Title: Oryza sativa ARD2 (Acireductone dioxygenase 2) [Q10RE5]

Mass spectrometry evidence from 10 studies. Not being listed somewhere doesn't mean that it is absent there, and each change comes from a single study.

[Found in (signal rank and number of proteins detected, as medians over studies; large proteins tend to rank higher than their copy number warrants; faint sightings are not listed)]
• shoot (Oryza sativa with Rhizoctonia solani); no. 1100 of 4300 (1 study)
• seed; no. 1300 of 6000 (1 study)
• shoot; no. 1100 of 4300 (1 study)
• leaf; no. 1400 of 6800 (6 studies, 180 to 4000)
• cultured cells; no. 820 of 1900 (1 study)
• anther; no. 850 of 1700 (1 study)
• seedling; no. 1500 of 4200 (1 study)
• leaf (Oryza sativa with Magnaporthe oryzae); no. 1300 of 2300 (1 study)